Title: AP-3 complex subunit mu-1 (ap3m1) in Danio rerio

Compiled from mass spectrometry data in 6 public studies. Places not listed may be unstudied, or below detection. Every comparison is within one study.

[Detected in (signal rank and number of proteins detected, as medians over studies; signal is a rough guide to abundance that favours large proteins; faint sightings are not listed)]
- PAC2 cells — rank 1800 of 6400 (1 study)
- liver — rank 2400 of 5200 (1 study)
- sperm — rank 2800 of 4700 (1 study)
- larval trunk — rank 3400 of 6800 (1 study)
- ventricle — rank 3300 of 5000 (1 study)

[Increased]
- zebrafish PAC2 embryonic cell line cultured cells; day 28 (late stationary phase) vs day 4 (early exponential phase): 1.7x (n=3)

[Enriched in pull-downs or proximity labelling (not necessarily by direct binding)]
- BONCAT (DBCO-agarose click) pull-downs from whole zebrafish larvae; AHA-labeled (4 mM, 48 h) vs unlabeled control: quantified only in AHA 48 h (n=3)